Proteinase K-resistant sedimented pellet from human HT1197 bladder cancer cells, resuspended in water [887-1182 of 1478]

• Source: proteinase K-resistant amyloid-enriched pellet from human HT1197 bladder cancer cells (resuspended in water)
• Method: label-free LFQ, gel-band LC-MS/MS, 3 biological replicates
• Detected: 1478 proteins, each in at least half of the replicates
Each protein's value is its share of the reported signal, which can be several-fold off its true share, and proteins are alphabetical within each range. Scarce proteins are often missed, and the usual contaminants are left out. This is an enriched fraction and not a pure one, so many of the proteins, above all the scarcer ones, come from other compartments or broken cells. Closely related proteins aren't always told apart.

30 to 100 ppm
Gene,Accession,Protein name,Usual location
ABCA1,O95477,Phospholipid-transporting ATPase ABCA1,cell membrane and endosome
ABCB6,Q9NP58,ATP-binding cassette sub-family B member 6,cell membrane and mitochondrion
ABCB8,Q9NUT2,Mitochondrial potassium channel ATP-binding subunit,mitochondrion
ABCE1,P61221,ATP-binding cassette sub-family E member 1,cytoplasm and mitochondrion
ACO2,Q99798,"Aconitate hydratase, mitochondrial",mitochondrion
ACSS2,Q9NR19,"Acetyl-coenzyme A synthetase, cytoplasmic",cytoplasm and cytosol
ACTA1/ACTC1/ACTG2/…,P68133,"Actin, alpha skeletal muscle",cytoplasm and cytoskeleton
ACTN4,O43707,Alpha-actinin-4,nucleus and cytoplasm
ACTR1B,P42025,Beta-centractin,cytoplasm and cytoskeleton
ADAM10,O14672,Disintegrin and metalloproteinase domain-containing protein 10,cell membrane and Golgi
ADGRL2,O95490,Adhesion G protein-coupled receptor L2,postsynaptic cell membrane
ADSL,P30566,Adenylosuccinate lyase,
ADSS2,P30520,Adenylosuccinate synthetase isozyme 2,cytoplasm and mitochondrion
AFDN,P55196,Afadin,cell junction and adherens junction
AFG3L2,Q9Y4W6,Mitochondrial inner membrane m-AAA protease component AFG3L2,mitochondrion
AIFM1,O95831,"Apoptosis-inducing factor 1, mitochondrial",mitochondrion and cytoplasm
AK4,P27144,"Adenylate kinase 4, mitochondrial",mitochondrion
AKR1B1,P15121,Aldo-keto reductase family 1 member B1,cytoplasm
ALDH1B1,P30837,"Aldehyde dehydrogenase X, mitochondrial",mitochondrion
ALG1,Q9BT22,Chitobiosyldiphosphodolichol beta-mannosyltransferase,endoplasmic reticulum
ALG12,Q9BV10,"Dol-P-Man:Man(7)GlcNAc(2)-PP-Dol alpha-1,6-mannosyltransferase",endoplasmic reticulum
ALG8,Q9BVK2,"Dolichyl pyrophosphate Glc1Man9GlcNAc2 alpha-1,3-glucosyltransferase",endoplasmic reticulum
ANXA11,P50995,Annexin A11,cytoplasm and melanosome
AP1M1,Q9BXS5,AP-1 complex subunit mu-1,Golgi and cytoplasmic vesicle
APOBEC3C,Q9NRW3,DNA dC->dU-editing enzyme APOBEC-3C,nucleus and cytoplasm
AQR,O60306,RNA helicase aquarius,nucleus and nucleoplasm
ARFGEF1,Q9Y6D6,Brefeldin A-inhibited guanine nucleotide-exchange protein 1,cytoplasm and perinuclear region
ARHGAP8,P85298,Rho GTPase-activating protein 8,
ARL8B,Q9NVJ2,ADP-ribosylation factor-like protein 8B,late endosome membrane and lysosome
ARPC1B,O15143,Actin-related protein 2/3 complex subunit 1B,cytoplasm and cytoskeleton
ASCC2,Q9H1I8,Activating signal cointegrator 1 complex subunit 2,nucleus
ATG4B,Q9Y4P1,Cysteine protease ATG4B,cytoplasm and cytosol
ATIC,P31939,Bifunctional purine biosynthesis protein ATIC,cytoplasm and cytosol
ATL2,Q8NHH9,Atlastin-2,endoplasmic reticulum
ATP1B1,P05026,Sodium/potassium-transporting ATPase subunit beta-1,cell membrane and apical cell membrane
ATP6V0A1,Q93050,V-type proton ATPase 116 kDa subunit a 1,cytoplasmic vesicle and clathrin-coated vesicle membrane
ATP6V0D1,P61421,V-type proton ATPase subunit d 1,membrane and lysosome
ATP6V0D2,Q8N8Y2,V-type proton ATPase subunit d 2,
ATP6V1B1,P15313,"V-type proton ATPase subunit B, kidney isoform",apical cell membrane and basolateral cell membrane
ATP6V1D,Q9Y5K8,V-type proton ATPase subunit D,membrane and cytoplasmic vesicle
AVL9,Q8NBF6,Late secretory pathway protein AVL9 homolog,recycling endosome and membrane
BCL2L13,Q9BXK5,Bcl-2-like protein 13,mitochondrion and nucleus
BIRC6,Q9NR09,Dual E2 ubiquitin-conjugating enzyme/E3 ubiquitin-protein ligase BIRC6,Golgi and endosome
BRIX1,Q8TDN6,Ribosome biogenesis protein BRX1 homolog,nucleus and nucleolus
CALR,P27797,Calreticulin,endoplasmic reticulum and cytoplasm
CARMIL1,Q5VZK9,F-actin-uncapping protein LRRC16A,cytoplasm and cytoskeleton
CCAR2,Q8N163,Cell cycle and apoptosis regulator protein 2,nucleus and cytoplasm
CCDC47,Q96A33,PAT complex subunit CCDC47,endoplasmic reticulum and rough endoplasmic reticulum membrane
CD151,P48509,CD151 antigen,cell membrane
CD276,Q5ZPR3,CD276 antigen,membrane
CDC23,Q9UJX2,Cell division cycle protein 23 homolog,
CDC42,P60953,Cell division control protein 42 homolog,cell membrane and cytoplasm
CFAP20,Q9Y6A4,Cilia- and flagella-associated protein 20,nucleus and cytoplasm
CLCN5,P51795,H(+)/Cl(-) exchange transporter 5,Golgi and endosome membrane
CLPTM1L,Q96KA5,Lipid scramblase CLPTM1L,endoplasmic reticulum
CMTR2,Q8IYT2,Cap-specific mRNA (nucleoside-2'-O-)-methyltransferase 2,nucleus and cytoplasm
CNOT7,Q9UIV1,CCR4-NOT transcription complex subunit 7,nucleus and cytoplasm
COPS7A,Q9UBW8,COP9 signalosome complex subunit 7a,cytoplasm and nucleus
CRTAP,O75718,Cartilage-associated protein,secreted and extracellular space
CSDE1,O75534,Cold shock domain-containing protein E1,cytoplasm and stress granule
CSF2RA,P15509,Granulocyte-macrophage colony-stimulating factor receptor subunit alpha,cell membrane and secreted
CSNK2A2,P19784,Casein kinase II subunit alpha',nucleus and cytoplasm
CTBP1,Q13363,C-terminal-binding protein 1,cytoplasm and nucleus
CTSB,P07858,Cathepsin B,lysosome and melanosome
CUL1,Q13616,Cullin-1,
CUL2,Q13617,Cullin-2,nucleus
CYB5B,O43169,Cytochrome b5 type B,mitochondrion
CYFIP2,Q96F07,Cytoplasmic FMR1-interacting protein 2,cytoplasm and nucleus
DCAKD,Q8WVC6,Dephospho-CoA kinase domain-containing protein,
DCTPP1,Q9H773,dCTP pyrophosphatase 1,mitochondrion and nucleus
DDX19A/DDX19B,Q9NUU7,ATP-dependent RNA helicase DDX19A,cytoplasm and nucleus
DDX41,Q9UJV9,Probable ATP-dependent RNA helicase DDX41,nucleus and cytoplasm
DDX5,P17844,Probable ATP-dependent RNA helicase DDX5,nucleus and nucleolus
DDX6,P26196,Probable ATP-dependent RNA helicase DDX6,cytoplasm and p-body
DDX60,Q8IY21,Probable ATP-dependent RNA helicase DDX60,cytoplasm
DIMT1,Q9UNQ2,Dimethyladenosine transferase,nucleus and nucleoplasm
DLD,P09622,"Dihydrolipoyl dehydrogenase, mitochondrial",mitochondrion and nucleus
DNAAF5,Q86Y56,Dynein axonemal assembly factor 5,cytoplasm and dynein axonemal particle
DTX3L,Q8TDB6,E3 ubiquitin-protein ligase DTX3L,cytoplasm and nucleus
EHD4,Q9H223,EH domain-containing protein 4,early endosome membrane and recycling endosome membrane
EIF2S2,P20042,Eukaryotic translation initiation factor 2 subunit 2,cytoplasm and cytosol
EIF4G3,O43432,Eukaryotic translation initiation factor 4 gamma 3,
EIF5A/EIF5A2/EIF5AL1,P63241,Eukaryotic translation initiation factor 5A-1,cytoplasm and nucleus
ELP3,Q9H9T3,Elongator complex protein 3,cytoplasm and nucleus
EMC3,Q9P0I2,ER membrane protein complex subunit 3,endoplasmic reticulum
ENDOD1,O94919,Endonuclease domain-containing 1 protein,secreted
ENPEP,Q07075,Glutamyl aminopeptidase,cell membrane
ENPP1,P22413,Ectonucleotide pyrophosphatase/phosphodiesterase family member 1,cell membrane and basolateral cell membrane
EPB41L2,O43491,Band 4.1-like protein 2,cytoplasm and cytoskeleton
ERGIC2,Q96RQ1,Endoplasmic reticulum-Golgi intermediate compartment protein 2,endoplasmic reticulum and Golgi
ERI1,Q8IV48,3'-5' exoribonuclease 1,cytoplasm and nucleus
ETF1,P62495,Eukaryotic peptide chain release factor subunit 1,cytoplasm
ETHE1,O95571,"Persulfide dioxygenase ETHE1, mitochondrial",cytoplasm and nucleus
EXOC5,O00471,Exocyst complex component 5,cytoplasm and midbody
EXOC6B,Q9Y2D4,Exocyst complex component 6B,
F11R,Q9Y624,Junctional adhesion molecule A,cell junction and tight junction
FARSA,Q9Y285,Phenylalanine--tRNA ligase alpha subunit,cytoplasm
FASTKD2,Q9NYY8,"FAST kinase domain-containing protein 2, mitochondrial",mitochondrion
FBXO7,Q9Y3I1,F-box only protein 7,cytoplasm and nucleus
FERMT1,Q9BQL6,Fermitin family homolog 1,cytoplasm and cytoskeleton
FKBP8,Q14318,Peptidyl-prolyl cis-trans isomerase FKBP8,mitochondrion
FXR1,P51114,RNA-binding protein FXR1,cytoplasm and cytoplasmic ribonucleoprotein granule
GALNT2,Q10471,Polypeptide N-acetylgalactosaminyltransferase 2,Golgi and secreted
GALNT6,Q8NCL4,Polypeptide N-acetylgalactosaminyltransferase 6,Golgi
GDPD3,Q7L5L3,Lysophospholipase D GDPD3,membrane and cytoplasm
GEMIN4,P57678,Gem-associated protein 4,cytoplasm and nucleus
GET4,Q7L5D6,Golgi to ER traffic protein 4 homolog,cytoplasm and cytosol
GFM1,Q96RP9,"Elongation factor G, mitochondrial",mitochondrion
GNA13,Q14344,Guanine nucleotide-binding protein subunit alpha-13,cell membrane and melanosome
GPD2,P43304,"Glycerol-3-phosphate dehydrogenase, mitochondrial",mitochondrion
GPI,P06744,Glucose-6-phosphate isomerase,cytoplasm and secreted
H1-6/H1-2/H1-1/…,P22492,Histone H1t,nucleus and chromosome
HBS1L,Q9Y450,HBS1-like protein,cytoplasm
HIP1R,O75146,Huntingtin-interacting protein 1-related protein,cytoplasm and perinuclear region
HK1/HKDC1,P19367,Hexokinase-1,mitochondrion and cytoplasm
HK2,P52789,Hexokinase-2,mitochondrion and cytoplasm
HPS6,Q86YV9,BLOC-2 complex member HPS6,microsome membrane and cytoplasm
HSD17B4,P51659,Peroxisomal multifunctional enzyme type 2,peroxisome
HSPA6/HSPA7,P17066,Heat shock 70 kDa protein 6,
HSPH1,Q92598,Heat shock protein 105 kDa,cytoplasm
HTRA2,O43464,"Serine protease HTRA2, mitochondrial",mitochondrion and endoplasmic reticulum
IARS2,Q9NSE4,"Isoleucine--tRNA ligase, mitochondrial",mitochondrion
ICMT,O60725,Protein-S-isoprenylcysteine O-methyltransferase,endoplasmic reticulum
IDH3G,P51553,"Isocitrate dehydrogenase [NAD] subunit gamma, mitochondrial",mitochondrion
IFIT5,Q13325,Interferon-induced protein with tetratricopeptide repeats 5,cell projection and ruffle membrane
IMPA2,O14732,Inositol monophosphatase 2,cytoplasm
IMPDH2,P12268,Inosine-5'-monophosphate dehydrogenase 2,cytoplasm and nucleus
INSR,P06213,Insulin receptor,cell membrane and late endosome
ITGB1,P05556,Integrin beta-1,cell membrane and cell projection
KPNA4/KPNA3,O00629,Importin subunit alpha-3,cytoplasm and nucleus
KRT7,P08729,"Keratin, type II cytoskeletal 7",cytoplasm
LAMA5,O15230,Laminin subunit alpha-5,secreted and extracellular space
LAP3,P28838,Cytosol aminopeptidase,cytoplasm
LARP1,Q6PKG0,La-related protein 1,cytoplasm and cytoplasmic granule
LCP1,P13796,Plastin-2,cytoplasm and cytoskeleton
LGALS3BP,Q08380,Galectin-3-binding protein,secreted and extracellular space
LONP1,P36776,"Lon protease homolog, mitochondrial",mitochondrion
LRP1,Q07954,Prolow-density lipoprotein receptor-related protein 1,cell membrane and membrane
LRRC8A,Q8IWT6,Volume-regulated anion channel subunit LRRC8A,cell membrane and lysosome
MAP1S,Q66K74,Microtubule-associated protein 1S,nucleus and cytoplasm
MAPK3,P27361,Mitogen-activated protein kinase 3,cytoplasm and nucleus
MAT2A,P31153,S-adenosylmethionine synthase isoform type-2,
MAVS,Q7Z434,Mitochondrial antiviral-signaling protein,mitochondrion and peroxisome
MCCC2,Q9HCC0,"Methylcrotonoyl-CoA carboxylase beta chain, mitochondrial",mitochondrion
MFSD10,Q14728,Major facilitator superfamily domain-containing protein 10,nucleus and cell membrane
MFSD5,Q6N075,Molybdate-anion transporter,cell membrane
MOV10,Q9HCE1,Helicase MOV-10,cytoplasm and p-body
MROH1,Q8NDA8,Maestro heat-like repeat-containing protein family member 1,lysosome
MRPL4,Q9BYD3,Large ribosomal subunit protein uL4m,mitochondrion
MRPL50,Q8N5N7,Large ribosomal subunit protein mL50,mitochondrion
MRPS23,Q9Y3D9,Small ribosomal subunit protein mS23,mitochondrion
MRPS27,Q92552,Small ribosomal subunit protein mS27,cytoplasm and mitochondrion
MRPS34,P82930,Small ribosomal subunit protein mS34,mitochondrion
MRPS5,P82675,Small ribosomal subunit protein uS5m,mitochondrion
MSH2,P43246,DNA mismatch repair protein Msh2,nucleus and chromosome
MSMO1,Q15800,Methylsterol monooxygenase 1,endoplasmic reticulum
MT-CO2,P00403,Cytochrome c oxidase subunit 2,mitochondrion
MTCH1,Q9NZJ7,Mitochondrial carrier homolog 1,mitochondrion
NAMPT,P43490,Nicotinamide phosphoribosyltransferase,nucleus and cytoplasm
NAPA,P54920,Alpha-soluble NSF attachment protein,cell membrane
NCAPH,Q15003,Condensin complex subunit 2,nucleus and cytoplasm
NDUFA13,Q9P0J0,NADH dehydrogenase [ubiquinone] 1 alpha subcomplex subunit 13,mitochondrion and nucleus
NDUFA9,Q16795,"NADH dehydrogenase [ubiquinone] 1 alpha subcomplex subunit 9, mitochondrial",mitochondrion
NEK7/NEK6,Q8TDX7,Serine/threonine-protein kinase Nek7,nucleus and cytoplasm
NIN,Q8N4C6,Ninein,cytoplasm and cytoskeleton
NIPBL,Q6KC79,Nipped-B-like protein,nucleus and chromosome
NME1/NME2,P15531,Nucleoside diphosphate kinase A,cytoplasm and nucleus
NPC1,O15118,NPC intracellular cholesterol transporter 1,late endosome membrane and lysosome
NR2F2/NR2F1,P24468,COUP transcription factor 2,nucleus
NRBP1,Q9UHY1,Nuclear receptor-binding protein,cytoplasm and cell cortex
NSUN5,Q96P11,28S rRNA (cytosine-C(5))-methyltransferase,nucleus and nucleolus
NUB1,Q9Y5A7,NEDD8 ultimate buster 1,nucleus
NUP205,Q92621,Nuclear pore complex protein Nup205,nucleus and nuclear pore complex
NUP85,Q9BW27,Nuclear pore complex protein Nup85,nucleus and nuclear pore complex
OAS2,P29728,2'-5'-oligoadenylate synthase 2,cytoplasm and perinuclear region
OLA1,Q9NTK5,Obg-like ATPase 1,cytoplasm and nucleus
P3H2,Q8IVL5,Prolyl 3-hydroxylase 2,endoplasmic reticulum and sarcoplasmic reticulum
P4HB,P07237,Protein disulfide-isomerase,endoplasmic reticulum and melanosome
PANK4,Q9NVE7,4'-phosphopantetheine phosphatase,cytoplasm
PCBP2/PCBP3,Q15366,Poly(rC)-binding protein 2,nucleus and cytoplasm
PCK2,Q16822,"Phosphoenolpyruvate carboxykinase [GTP], mitochondrial",mitochondrion
PDHA1,P08559,"Pyruvate dehydrogenase E1 component subunit alpha, somatic form, mitochondrial",mitochondrion
PDIA3,P30101,Protein disulfide-isomerase A3,endoplasmic reticulum and melanosome
PDIA4,P13667,Protein disulfide-isomerase A4,endoplasmic reticulum and melanosome
PDLIM5,Q96HC4,PDZ and LIM domain protein 5,postsynaptic density and presynapse
PFN1,P07737,Profilin-1,cytoplasm and cytoskeleton
PIK3C3,Q8NEB9,Phosphatidylinositol 3-kinase catalytic subunit type 3,midbody and late endosome
PIK3CB,P42338,"Phosphatidylinositol 4,5-bisphosphate 3-kinase catalytic subunit beta isoform",cytoplasm and nucleus
PIK3CD,O00329,"Phosphatidylinositol 4,5-bisphosphate 3-kinase catalytic subunit delta isoform",cytoplasm
PKN2,Q16513,Serine/threonine-protein kinase N2,cytoplasm and nucleus
PLS3,P13797,Plastin-3,cytoplasm
POLR2B,P30876,DNA-directed RNA polymerase II subunit RPB2,nucleus
POLR2C,P19387,DNA-directed RNA polymerase II subunit RPB3,nucleus
POLR2H,P52434,"DNA-directed RNA polymerases I, II, and III subunit RPABC3",nucleus and nucleolus
PPIB,P23284,Peptidyl-prolyl cis-trans isomerase B,virion and endoplasmic reticulum
PPP2CA/PPP2CB,P67775,Serine/threonine-protein phosphatase 2A catalytic subunit alpha isoform,cytoplasm and nucleus
PPP2R5D,Q14738,Serine/threonine-protein phosphatase 2A 56 kDa regulatory subunit delta isoform,cytoplasm and nucleus
PPP2R5E,Q16537,Serine/threonine-protein phosphatase 2A 56 kDa regulatory subunit epsilon isoform,cytoplasm
PPP4R3A,Q6IN85,Serine/threonine-protein phosphatase 4 regulatory subunit 3A,cytoplasm and cytoskeleton
PREB,Q9HCU5,Guanine nucleotide-exchange factor SEC12,endoplasmic reticulum and nucleus
PRKCI,P41743,Protein kinase C iota type,cytoplasm and membrane
PRPF31,Q8WWY3,U4/U6 small nuclear ribonucleoprotein Prp31,nucleus and cajal body
PRPF38B,Q5VTL8,Pre-mRNA-splicing factor 38B,nucleus
PRPF6,O94906,Pre-mRNA-processing factor 6,nucleus and nucleoplasm
PRPS2/PRPS1/PRPS1L1,P11908,Ribose-phosphate pyrophosphokinase 2,
PSAT1,Q9Y617,Phosphoserine aminotransferase,
PSMB3,P49720,Proteasome subunit beta type-3,cytoplasm and nucleus
PSMC3,P17980,26S proteasome regulatory subunit 6A,cytoplasm and nucleus
PTK2,Q05397,Focal adhesion kinase 1,cell junction and focal adhesion
PTPMT1,Q8WUK0,Phosphatidylglycerophosphatase and protein-tyrosine phosphatase 1,mitochondrion
RAB12,Q6IQ22,Ras-related protein Rab-12,recycling endosome membrane and lysosome
RAB18,Q9NP72,Ras-related protein Rab-18,endoplasmic reticulum and Golgi
RAB3GAP1,Q15042,Rab3 GTPase-activating protein catalytic subunit,cytoplasm and endoplasmic reticulum
RABGAP1,Q9Y3P9,Rab GTPase-activating protein 1,cytoplasm and cytosol
RALA,P11233,Ras-related protein Ral-A,cell membrane and cleavage furrow
RANGAP1,P46060,Ran GTPase-activating protein 1,cytoplasm and nucleus
RASSF2/RASSF4,P50749,Ras association domain-containing protein 2,nucleus and cytoplasm
RBM47,A0AV96,RNA-binding protein 47,nucleus and cytoplasm
RDH11,Q8TC12,Retinol dehydrogenase 11,endoplasmic reticulum
RETSAT,Q6NUM9,"All-trans-retinol 13,14-reductase",endoplasmic reticulum
RHEB,Q15382,GTP-binding protein Rheb,endomembrane system and lysosome
RO60,P10155,RNA-binding protein RO60,cytoplasm
RPL12,P30050,Large ribosomal subunit protein uL11,cytoplasm
RPL23A,P62750,Large ribosomal subunit protein uL23,cytoplasm and nucleus
RRP12,Q5JTH9,RRP12-like protein,nucleus and nucleolus
RUSF1,Q96GQ5,RUS family member 1,membrane
S100A8,P05109,Protein S100-A8,secreted and cytoplasm
SAE1,Q9UBE0,SUMO-activating enzyme subunit 1,nucleus
SCYL1,Q96KG9,N-terminal kinase-like protein,cytoplasm and cytoskeleton
SCYL2,Q6P3W7,SCY1-like protein 2,cytoplasmic vesicle and clathrin-coated vesicle
SEC11A,P67812,Signal peptidase complex catalytic subunit SEC11A,endoplasmic reticulum
SEC23B,Q15437,Protein transport protein Sec23B,cytoplasmic vesicle and copii-coated vesicle membrane
SEC31A,O94979,Protein transport protein Sec31A,cytoplasm and cytoplasmic vesicle
SERPINB5,P36952,Serpin B5,secreted and extracellular space
SET/SETSIP,Q01105,Protein SET,cytoplasm and cytosol
SH3GLB2,Q9NR46,Endophilin-B2,cytoplasm
SKIC2,Q15477,Superkiller complex protein 2,nucleus and cytoplasm
SKP2,Q13309,S-phase kinase-associated protein 2,cytoplasm and nucleus
SLC12A4,Q9UP95,Solute carrier family 12 member 4,cell membrane
SLC1A3,P43003,Excitatory amino acid transporter 1,cell membrane
SLC25A10,Q9UBX3,Mitochondrial dicarboxylate carrier,mitochondrion
SLC25A17,O43808,Peroxisomal membrane protein PMP34,cytoplasm and peroxisome
SLC33A1,O00400,Acetyl-coenzyme A transporter 1,endoplasmic reticulum
SLC35A2,P78381,UDP-galactose translocator,endoplasmic reticulum and Golgi
SLC35E1,Q96K37,Solute carrier family 35 member E1,membrane
SLC39A1,Q9NY26,Zinc transporter ZIP1,cell membrane and endoplasmic reticulum
SLC44A1,Q8WWI5,Choline transporter-like protein 1,cell membrane and mitochondrion
SLC7A11,Q9UPY5,Cystine/glutamate transporter,cell membrane and cell projection
SMC4,Q9NTJ3,Structural maintenance of chromosomes protein 4,nucleus and cytoplasm
SMG1,Q96Q15,Serine/threonine-protein kinase SMG1,nucleus and cytoplasm
SNRPD1,P62314,Small nuclear ribonucleoprotein Sm D1,cytoplasm and cytosol
SNRPD2,P62316,Small nuclear ribonucleoprotein Sm D2,cytoplasm and cytosol
SNX30,Q5VWJ9,Sorting nexin-30,early endosome membrane
SPAG9,O60271,C-Jun-amino-terminal kinase-interacting protein 4,cytoplasm and perinuclear region
SPPL2A,Q8TCT8,Signal peptide peptidase-like 2A,late endosome membrane and lysosome
SPTBN1,Q01082,"Spectrin beta chain, non-erythrocytic 1",cytoplasm and cytoskeleton
SQSTM1,Q13501,Sequestosome-1,cytoplasmic vesicle and autophagosome
STARD10,Q9Y365,START domain-containing protein 10,cell projection and cilium
STK10,O94804,Serine/threonine-protein kinase 10,cell membrane
STOML2,Q9UJZ1,"Stomatin-like protein 2, mitochondrial",cell membrane and mitochondrion
STX17,P56962,Syntaxin-17,endoplasmic reticulum and smooth endoplasmic reticulum membrane
SUPT16H,Q9Y5B9,FACT complex subunit SPT16,nucleus and chromosome
SYNE2,Q8WXH0,Nesprin-2,nucleus and sarcoplasmic reticulum membrane
SYVN1,Q86TM6,E3 ubiquitin-protein ligase synoviolin,endoplasmic reticulum
TALDO1,P37837,Transaldolase,nucleus and cytoplasm
TBCD,Q9BTW9,Tubulin-specific chaperone D,cell junction and tight junction
TCIRG1,Q13488,V-type proton ATPase 116 kDa subunit a 3,membrane
TENM3,Q9P273,Teneurin-3,cell membrane and cell projection
TIMM50,Q3ZCQ8,Mitochondrial import inner membrane translocase subunit TIM50,mitochondrion and nucleus
TJP2,Q9UDY2,Tight junction protein 2,cell junction and adherens junction
TK2,O00142,"Thymidine kinase 2, mitochondrial",mitochondrion
TMED10,P49755,Transmembrane emp24 domain-containing protein 10,endoplasmic reticulum and Golgi
TMED5,Q9Y3A6,Transmembrane emp24 domain-containing protein 5,endoplasmic reticulum and Golgi
TMEM87A,Q8NBN3,Transmembrane protein 87A,cell membrane and Golgi
TOE1,Q96GM8,Target of EGR1 protein 1,nucleus and nucleolus
TRAM2,Q15035,Translocating chain-associated membrane protein 2,membrane
TRAPPC2B/TRAPPC2,P0DI82,Trafficking protein particle complex subunit 2B,nucleus and cytoplasm
TRIM16/TRIM16L,O95361,Tripartite motif-containing protein 16,cytoplasm
TRIP12,Q14669,E3 ubiquitin-protein ligase TRIP12,nucleus and nucleoplasm
TRMT112,Q9UI30,Multifunctional methyltransferase subunit TRM112-like protein,nucleus and nucleoplasm
TUBGCP3,Q96CW5,Gamma-tubulin complex component 3,cytoplasm and cytoskeleton
U2AF1/U2AF1L4,Q01081,Splicing factor U2AF 35 kDa subunit,nucleus
U2SURP,O15042,U2 snRNP-associated SURP motif-containing protein,nucleus
UBE2N,P61088,Ubiquitin-conjugating enzyme E2 N,nucleus and cytoplasm
UBE4A,Q14139,Ubiquitin conjugation factor E4 A,cytoplasm
UBR5,O95071,E3 ubiquitin-protein ligase UBR5,nucleus and cytoplasm
UNC45A,Q9H3U1,Protein unc-45 homolog A,cytoplasm and perinuclear region
UQCC1,Q9NVA1,Ubiquinol-cytochrome c reductase complex assembly factor 1,mitochondrion and cytoplasmic vesicle
USP14,P54578,Ubiquitin carboxyl-terminal hydrolase 14,cytoplasm and cell membrane
VAMP7,P51809,Vesicle-associated membrane protein 7,cytoplasmic vesicle and secretory vesicle membrane
VAMP8,Q9BV40,Vesicle-associated membrane protein 8,lysosome and early endosome membrane
VDAC3,Q9Y277,Non-selective voltage-gated ion channel VDAC3,mitochondrion and membrane
VPS51,Q9UID3,Vacuolar protein sorting-associated protein 51 homolog,Golgi and recycling endosome
WDR11,Q9BZH6,WD repeat-containing protein 11,cytoplasm and cytoskeleton
YWHAB,P31946,14-3-3 protein beta/alpha,cytoplasm and melanosome
ZCCHC3,Q9NUD5,Zinc finger CCHC domain-containing protein 3,cytoplasm